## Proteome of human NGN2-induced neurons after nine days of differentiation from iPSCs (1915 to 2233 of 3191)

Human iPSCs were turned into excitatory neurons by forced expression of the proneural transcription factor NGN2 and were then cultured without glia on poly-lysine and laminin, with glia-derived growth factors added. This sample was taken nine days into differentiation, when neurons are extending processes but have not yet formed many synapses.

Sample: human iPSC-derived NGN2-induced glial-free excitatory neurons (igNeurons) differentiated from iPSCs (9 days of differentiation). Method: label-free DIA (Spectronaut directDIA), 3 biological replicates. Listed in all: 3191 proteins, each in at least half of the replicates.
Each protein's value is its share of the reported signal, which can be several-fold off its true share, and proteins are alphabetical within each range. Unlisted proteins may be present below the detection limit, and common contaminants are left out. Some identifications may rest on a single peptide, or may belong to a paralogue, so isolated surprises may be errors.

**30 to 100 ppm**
  Aladin (AAAS)
  Angio-associated migratory cell protein (AAMP)
  Abl interactor 2 (ABI2)
  Costars family protein ABRACL (ABRACL)
  Cytoplasmic aconitate hydratase (ACO1)
  Acetyl-coenzyme A synthetase, cytoplasmic (ACSS2)
  Actin-like protein 6B (ACTL6B)
  Adhesion G protein-coupled receptor L3 (ADGRL3)
  Arf-GAP with GTPase, ANK repeat and PH domain-containing protein 1 (AGAP1)
  Alkyldihydroxyacetonephosphate synthase, peroxisomal (AGPS)
  Aldehyde dehydrogenase family 3 member A2 (ALDH3A2)
  Ankyrin-3 (ANK3)
  Amyloid-beta A4 precursor protein-binding family A member 1 (APBA1)
  ADP-ribosylation factor GTPase-activating protein 2 (ARFGAP2)
  Brefeldin A-inhibited guanine nucleotide-exchange protein 1 (ARFGEF1)
  Brefeldin A-inhibited guanine nucleotide-exchange protein 3 (ARFGEF3)
  Rho GTPase-activating protein 21 (ARHGAP21)
  Rho guanine nucleotide exchange factor 7 (ARHGEF7)
  AT-rich interactive domain-containing protein 3B (ARID3B)
  ADP-ribosylation factor-like protein 8A (ARL8A)
  Arylsulfatase A (ARSA)
  Endoplasmic reticulum transmembrane helix translocase (ATP13A1)
  V-type proton ATPase subunit S1 (ATP6AP1)
  Phospholipid-transporting ATPase IB (ATP8A2)
  Ataxin-2-like protein (ATXN2L)
  Beta-2-microglobulin (B2M)
  Branched-chain-amino-acid aminotransferase, mitochondrial (BCAT2)
  Protein BRICK1 (BRK1)
  Transcription factor BTF3 (BTF3)
  eIF5-mimic protein 2 (BZW1)
  Voltage-dependent L-type calcium channel subunit beta-1 (CACNB1)
  Cell adhesion molecule 2 (CADM2)
  Calmodulin-regulated spectrin-associated protein 1 (CAMSAP1)
  Calmodulin-regulated spectrin-associated protein 3 (CAMSAP3)
  Cdc42 effector protein 4 (CDC42EP4)
  Cadherin-6 (CDH6)
  Ceramide transfer protein (CERT1)
  Choline O-acetyltransferase (CHAT)
  Secretogranin-1 (CHGB)
  H(+)/Cl(-) exchange transporter 4 (CLCN4)
  Clathrin interactor 1 (CLINT1)
  Putative lipid scramblase CLPTM1 (CLPTM1)
  C-Maf-inducing protein (CMIP)
  CCHC-type zinc finger nucleic acid binding protein (CNBP)
  2',3'-cyclic-nucleotide 3'-phosphodiesterase (CNP)
  COMM domain-containing protein 3 (COMMD3)
  Coronin-2B (CORO2B)
  Cleavage and polyadenylation specificity factor subunit 3 (CPSF3)
  Casein kinase II subunit alpha' (CSNK2A2)
  Cysteine and glycine-rich protein 1 (CSRP1)
  Catenin alpha-1 (CTNNA1)
  Cathepsin L2 (CTSV)
  CTTNBP2 N-terminal-like protein (CTTNBP2NL)
  Cullin-4B (CUL4B)
  Netrin receptor DCC (DCC)
  Serine/threonine-protein kinase DCLK2 (DCLK2)
  DCN1-like protein 1 (DCUN1D1)
  ATP-dependent RNA helicase DHX30 (DHX30)
  Diablo IAP-binding mitochondrial protein (DIABLO)
  Protein diaphanous homolog 1 (DIAPH1)
  Endoribonuclease Dicer (DICER1)
  Disco-interacting protein 2 homolog B (DIP2B)
  DnaJ homolog subfamily B member 5 (DNAJB5)
  Dedicator of cytokinesis protein 7 (DOCK7)
  Dolichyldiphosphatase 1 (DOLPP1)
  A-type potassium channel modulatory protein DPP6 (DPP6)
  Developmentally-regulated GTP-binding protein 1 (DRG1)
  Deoxyuridine 5'-triphosphate nucleotidohydrolase, mitochondrial (DUT)
  Enhancer of mRNA-decapping protein 3 (EDC3)
  Early endosome antigen 1 (EEA1)
  Eukaryotic translation elongation factor 1 epsilon-1 (EEF1E1)
  Eukaryotic translation initiation factor 3 subunit K (EIF3K)
  Eukaryotic translation initiation factor 3 subunit M (EIF3M)
  Endosome/lysosome-associated apoptosis and autophagy regulator family member 2 (ELAPOR2)
  Alpha-endosulfine (ENSA)
  Ephrin type-B receptor 2 (EPHB2)
  ELKS/Rab6-interacting/CAST family member 1 (ERC1)
  Ena/VASP-like protein (EVL)
  Exocyst complex component 7 (EXOC7)
  FAS-associated factor 2 (FAF2)
  Protein FAM162A (FAM162A)
  Soluble lamin-associated protein of 75 kDa (FAM169A)
  Protein FAM171A2 (FAM171A2)
  Protein FAM3C (FAM3C)
  F-box only protein 2 (FBXO2)
  Ferrochelatase, mitochondrial (FECH)
  FYVE, RhoGEF and PH domain-containing protein 4 (FGD4)
  Peptidyl-prolyl cis-trans isomerase FKBP10 (FKBP10)
  Filamin-A (FLNA)
  Filamin-B (FLNB)
  Formin-2 (FMN2)
  RNA-binding protein FXR1 (FXR1)
  Golgi-specific brefeldin A-resistance guanine nucleotide exchange factor 1 (GBF1)
  Elongation factor G, mitochondrial (GFM1)
  GRB10-interacting GYF protein 2 (GIGYF2)
  Glycine dehydrogenase (decarboxylating), mitochondrial (GLDC)
  Glutaredoxin-related protein 5, mitochondrial (GLRX5)
  GDP-mannose 4,6 dehydratase (GMDS)
  Mannose-1-phosphate guanylyltransferase regulatory subunit alpha (GMPPA)
  Mannose-1-phosphate guanylyltransferase catalytic subunit beta (GMPPB)
  GMP synthase [glutamine-hydrolyzing] (GMPS)
  Guanine nucleotide-binding protein subunit alpha-13 (GNA13)
  Guanine nucleotide-binding protein-like 1 (GNL1)
  Guanine nucleotide-binding protein-like 3 (GNL3)
  Lysosomal cholesterol signaling protein (GPR155)
  Glutathione S-transferase Mu 3 (GSTM3)
  General transcription factor IIF subunit 1 (GTF2F1)
  GTP-binding protein 1 (GTPBP1)
  Histone H3.1 (H3C1)
  Haloacid dehalogenase-like hydrolase domain-containing 5 (HDHD5)
  HEAT repeat-containing protein 1 (HEATR1)
  3-hydroxyisobutyrate dehydrogenase, mitochondrial (HIBADH)
  Basement membrane-specific heparan sulfate proteoglycan core protein (HSPG2)
  Insulin-degrading enzyme (IDE)
  2-hydroxyacyl-CoA lyase 2 (ILVBL)
  Inosine-5'-monophosphate dehydrogenase 1 (IMPDH1)
  IQ motif and SEC7 domain-containing protein 1 (IQSEC1)
  Inosine triphosphate pyrophosphatase (ITPA)
  Inositol-tetrakisphosphate 1-kinase (ITPK1)
  Katanin p80 WD40 repeat-containing subunit B1 (KATNB1)
  Uncharacterized protein KIAA0930 (KIAA0930)
  Kinesin-like protein KIF3A (KIF3A)
  Importin subunit alpha-3 (KPNA4)
  Keratin, type II cytoskeletal 8 (KRT8)
  Kynurenine--oxoglutarate transaminase 3 (KYAT3)
  L-2-hydroxyglutarate dehydrogenase, mitochondrial (L2HGDH)
  Laminin subunit beta-1 (LAMB1)
  L-lactate dehydrogenase A-like 6A (LDHAL6A)
  Lethal(2) giant larvae protein homolog 1 (LLGL1)
  Lamin-B2 (LMNB2)
  Lipoma-preferred partner (LPP)
  Leucine-rich repeat-containing protein 57 (LRRC57)
  Dual specificity mitogen-activated protein kinase kinase 1 (MAP2K1)
  E3 ubiquitin-protein ligase MARCHF5 (MARCHF5)
  Acyl-coenzyme A thioesterase MBLAC2 (MBLAC2)
  DNA replication licensing factor MCM4 (MCM4)
  Malignant T-cell-amplified sequence 1 (MCTS1)
  NADP-dependent malic enzyme, mitochondrial (ME3)
  Methionine aminopeptidase 2 (METAP2)
  Lactadherin (MFGE8)
  Glutathione S-transferase 3, mitochondrial (MGST3)
  Protein MIX23 (MIX23)
  MMS19 nucleotide excision repair protein homolog (MMS19)
  Methylmalonyl-CoA mutase, mitochondrial (MMUT)
  Small ribosomal subunit protein mS27 (MRPS27)
  DNA mismatch repair protein Msh2 (MSH2)
  S-methyl-5'-thioadenosine phosphorylase (MTAP)
  Unconventional myosin-Ic (MYO1C)
  N-alpha-acetyltransferase 25, NatB auxiliary subunit (NAA25)
  N-alpha-acetyltransferase 50 (NAA50)
  NAD kinase 2, mitochondrial (NADK2)
  Neural cell adhesion molecule 2 (NCAM2)
  Cytoplasmic protein NCK2 (NCK2)
  NADH dehydrogenase [ubiquinone] 1 alpha subcomplex subunit 5 (NDUFA5)
  NADH dehydrogenase [ubiquinone] 1 alpha subcomplex assembly factor 3 (NDUFAF3)
  NADH dehydrogenase [ubiquinone] 1 beta subcomplex subunit 7 (NDUFB7)
  Negative elongation factor A (NELFA)
  Negative elongation factor E (NELFE)
  Na(+)/H(+) exchange regulatory cofactor NHE-RF1 (NHERF1)
  NIF3-like protein 1 (NIF3L1)
  Nucleoside diphosphate kinase B (NME2)
  Nucleolar protein 9 (NOP9)
  Nuclear protein localization protein 4 homolog (NPLOC4)
  Neurexin-1 (NRXN1)
  Cytosolic 5'-nucleotidase 3A (NT5C3A)
  Cancer-related nucleoside-triphosphatase (NTPCR)
  NudC domain-containing protein 1 (NUDCD1)
  NudC domain-containing protein 2 (NUDCD2)
  Nuclear pore complex protein Nup107 (NUP107)
  Nuclear pore complex protein Nup155 (NUP155)
  Nucleoporin p54 (NUP54)
  Nuclear RNA export factor 1 (NXF1)
  Nucleoredoxin (NXN)
  One cut domain family member 3 (ONECUT3)
  Oxysterol-binding protein-related protein 10 (OSBPL10)
  Oxysterol-binding protein-related protein 9 (OSBPL9)
  tRNA N6-adenosine threonylcarbamoyltransferase (OSGEP)
  Polyadenylate-binding protein 1 (PABPC1)
  Serine/threonine-protein kinase PAK 3 (PAK3)
  4'-phosphopantetheine phosphatase (PANK4)
  Poly(A) polymerase alpha (PAPOLA)
  Bifunctional 3'-phosphoadenosine 5'-phosphosulfate synthase 1 (PAPSS1)
  Protocadherin-1 (PCDH1)
  Protocadherin-9 (PCDH9)
  Phosducin-like protein 3 (PDCL3)
  cGMP-dependent 3',5'-cyclic phosphodiesterase (PDE2A)
  [Pyruvate dehydrogenase (acetyl-transferring)] kinase isozyme 1, mitochondrial (PDK1)
  Pyridoxal-dependent decarboxylase domain-containing protein 1 (PDXDC1)
  GPI inositol-deacylase (PGAP1)
  Phosphopentomutase (PGM2)
  Phosphatidylinositol 4-kinase type 2-alpha (PI4K2A)
  PRKCA-binding protein (PICK1)
  Type 1 phosphatidylinositol 4,5-bisphosphate 4-phosphatase (PIP4P1)
  1-phosphatidylinositol 4,5-bisphosphate phosphodiesterase beta-1 (PLCB1)
  1-phosphatidylinositol 4,5-bisphosphate phosphodiesterase beta-4 (PLCB4)
  PI-PLC X domain-containing protein 3 (PLCXD3)
  Plexin-A3 (PLXNA3)
  Plexin-B1 (PLXNB1)
  Patatin-like phospholipase domain-containing protein 4 (PNPLA4)
  Pogo transposable element with ZNF domain (POGZ)
  DNA-directed RNA polymerase II subunit RPB1 (POLR2A)
  DNA-directed RNA polymerase II subunit RPB2 (POLR2B)
  Peptidyl-prolyl cis-trans isomerase-like 4 (PPIL4)
  Protein phosphatase 1 regulatory subunit 17 (PPP1R17)
  Phostensin (PPP1R18)
  Serine/threonine-protein phosphatase 2A catalytic subunit alpha isoform (PPP2CA)
  Serine/threonine-protein phosphatase 2B catalytic subunit beta isoform (PPP3CB)
  Serine/threonine-protein phosphatase 4 regulatory subunit 1 (PPP4R1)
  5'-AMP-activated protein kinase catalytic subunit alpha-1 (PRKAA1)
  Protein kinase C iota type (PRKCI)
  cGMP-dependent protein kinase 1 (PRKG1)
  U4/U6 small nuclear ribonucleoprotein Prp4 (PRPF4)
  Pre-mRNA-processing factor 40 homolog A (PRPF40A)
  Protein PRRC1 (PRRC1)
  Proline-rich transmembrane protein 2 (PRRT2)
  26S proteasome non-ATPase regulatory subunit 5 (PSMD5)
  Inactive tyrosine-protein kinase 7 (PTK7)
  Tyrosine-protein phosphatase non-receptor type 23 (PTPN23)
  Partner of Y14 and mago (PYM1)
  Ras-related protein Rab-30 (RAB30)
  Ras-related protein Rab-33A (RAB33A)
  Ras-related protein Rab-8A (RAB8A)
  Rab GTPase-binding effector protein 1 (RABEP1)
  Ras-related C3 botulinum toxin substrate 3 (RAC3)
  Ankycorbin (RAI14)
  Ras-related protein Ral-B (RALB)
  Ral GTPase-activating protein subunit beta (RALGAPB)
  Ran-binding protein 6 (RANBP6)
  Ras-associated and pleckstrin homology domains-containing protein 1 (RAPH1)
  Splicing factor 45 (RBM17)
  RNA-binding protein 25 (RBM25)
  RNA-binding protein 26 (RBM26)
  RNA-binding protein 4 (RBM4)
  RNA-binding protein with multiple splicing 2 (RBPMS2)
  Regulator of chromosome condensation (RCC1)
  Reticulocalbin-2 (RCN2)
  RalBP1-associated Eps domain-containing protein 1 (REPS1)
  Required for meiotic nuclear division protein 1 homolog (RMND1)
  RING finger protein 214 (RNF214)
  Replication protein A 70 kDa DNA-binding subunit (RPA1)
  RNA polymerase II-associated protein 3 (RPAP3)
  Ribosomal protein uL3-like (RPL3L)
  Small ribosomal subunit protein eS28 (RPS28)
  Protein S100-A8 (S100A8)
  SAP30-binding protein (SAP30BP)
  Serine dehydratase-like (SDSL)
  Protein transport protein Sec23B (SEC23B)
  SEC23-interacting protein (SEC23IP)
  Protein transport protein Sec24A (SEC24A)
  Semaphorin-6D (SEMA6D)
  Sentrin-specific protease 3 (SENP3)
  Leukocyte elastase inhibitor (SERPINB1)
  Protein SET (SET)
  Sphingosine-1-phosphate lyase 1 (SGPL1)
  Leucine-rich repeat protein SHOC-2 (SHOC2)
  Neutral amino acid transporter A (SLC1A4)
  Equilibrative nucleoside transporter 1 (SLC29A1)
  STE20-like serine/threonine-protein kinase (SLK)
  Stromal membrane-associated protein 1 (SMAP1)
  SWI/SNF-related matrix-associated actin-dependent regulator of chromatin subfamily A member 5 (SMARCA5)
  SWI/SNF complex subunit SMARCC1 (SMARCC1)
  SWI/SNF complex subunit SMARCC2 (SMARCC2)
  Structural maintenance of chromosomes protein 1A (SMC1A)
  Survival of motor neuron-related-splicing factor 30 (SMNDC1)
  Acid sphingomyelinase-like phosphodiesterase 3b (SMPDL3B)
  Vacuolar-sorting protein SNF8 (SNF8)
  U2 small nuclear ribonucleoprotein A' (SNRPA1)
  Sorting nexin-1 (SNX1)
  Sorting nexin-30 (SNX30)
  Sorting nexin-4 (SNX4)
  Serine racemase (SRR)
  Serine/arginine repetitive matrix protein 2 (SRRM2)
  Serine/arginine-rich splicing factor 5 (SRSF5)
  Striatin-4 (STRN4)
  Inactive C-alpha-formylglycine-generating enzyme 2 (SUMF2)
  FACT complex subunit SPT16 (SUPT16H)
  Synaptojanin-2-binding protein (SYNJ2BP)
  TRPM8 channel-associated factor 1 (TCAF1)
  Tight junction protein 1 (TJP1)
  Triokinase/FMN cyclase (TKFC)
  Transmembrane 9 superfamily member 4 (TM9SF4)
  Transmembrane emp24 domain-containing protein 2 (TMED2)
  Transmembrane protein 245 (TMEM245)
  Transmembrane protein 65 (TMEM65)
  Thioredoxin-related transmembrane protein 2 (TMX2)
  Transportin-3 (TNPO3)
  Target of Myb1 membrane trafficking protein (TOM1)
  TOX high mobility group box family member 4 (TOX4)
  Quinone oxidoreductase PIG3 (TP53I3)
  Translationally-controlled tumor protein (TPT1)
  Trafficking protein particle complex subunit 6B (TRAPPC6B)
  E3 ubiquitin-protein ligase TRIM36 (TRIM36)
  Triple functional domain protein (TRIO)
  Multifunctional methyltransferase subunit TRM112-like protein (TRMT112)
  Tuberin (TSC2)
  Tetratricopeptide repeat protein 5 (TTC5)
  Protein tweety homolog 3 (TTYH3)
  Ubiquitin-like modifier-activating enzyme 5 (UBA5)
  UBX domain-containing protein 7 (UBXN7)
  Ubiquitin-fold modifier-conjugating enzyme 1 (UFC1)
  Cytochrome b-c1 complex subunit Rieske, mitochondrial (UQCRFS1)
  Uroporphyrinogen decarboxylase (UROD)
  Ubiquitin carboxyl-terminal hydrolase 39 (USP39)
  Ubiquitin carboxyl-terminal hydrolase 8 (USP8)
  Guanine nucleotide exchange factor VAV2 (VAV2)
  Deubiquitinating protein VCPIP1 (VCPIP1)
  Vacuolar protein sorting-associated protein 16 homolog (VPS16)
  Visinin-like protein 1 (VSNL1)
  Actin-binding protein WASF1 (WASF1)
  Actin-binding protein WASF3 (WASF3)
  WD repeat-containing protein 18 (WDR18)
  WD repeat-containing protein 37 (WDR37)
  WD repeat-containing protein 82 (WDR82)
  5'-3' exoribonuclease 2 (XRN2)
  Transcriptional coactivator YAP1 (YAP1)
  YTH domain-containing family protein 1 (YTHDF1)
  Zinc finger CCCH-type antiviral protein 1 (ZC3HAV1)
  MYND-type zinc finger-containing chromatin reader ZMYND8 (ZMYND8)
  Centromere/kinetochore protein zw10 homolog (ZW10)